## Ttc32 Tetratricopeptide repeat protein 32 in Mus musculus

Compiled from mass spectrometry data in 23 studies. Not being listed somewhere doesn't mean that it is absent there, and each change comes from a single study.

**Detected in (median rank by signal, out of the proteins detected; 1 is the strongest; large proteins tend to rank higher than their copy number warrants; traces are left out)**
MIN6 cells | rank 2200 of 8300 (1 study)
liver | rank 3700 of 6400 (14 studies, middle half 2500 to 4300)
peritoneal macrophages | rank 4100 of 6800 (1 study)
BV-2 cells | rank 5600 of 8100 (1 study)

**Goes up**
LPS and IL-4 (24 h) vs naive [CD19+ B cells sorted from lymph nodes of adult C57BL/6 mice]: 3.6x (n=3)
TLR9 ligand added vs none, in wild-type B cells stimulated with anti-IgM and anti-CD40 [splenic CD23+ B cells from mice, purified and stimulated in vitro]: 1.3x (n=4)
TLR9 ligand added vs none, in Rock1 knockout B cells stimulated with anti-IgM and anti-CD40 [splenic CD23+ B cells from mice, purified and stimulated in vitro]: 1.4x (n=4)
CD3/CD28 stimulation for 48 h vs not stimulated, Foxk1 knockout [CD8+ T cells from wild-type mice]: 2.3x (n=4)
p62 T352A knock-in vs p62 wild type, both with hepatocyte Atg7 knockout [cytoplasmic fraction of livers from 3-month-old C57BL/6 mice]: 1.5x

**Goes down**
Compound 27 Elovl1 inhibitor (7 days) vs vehicle [membrane fraction of bone marrow cells from INR leukemic mice co-cultured with bone marrow endothelial cells]: 2.2x (n=3)
CD3/CD28 activation for 48 h vs non-stimulated, empty vector [primary CD4+ T cells from mice transduced with an empty vector]: 2.3x (n=4)
24 h 2D culture of primary hepatocytes vs whole liver [primary hepatocytes isolated from liver of adult male C57BL/6NTac mice and 2D-cultured vs liver of adult male C57BL/6NTac mice]: 3.7x (n=8)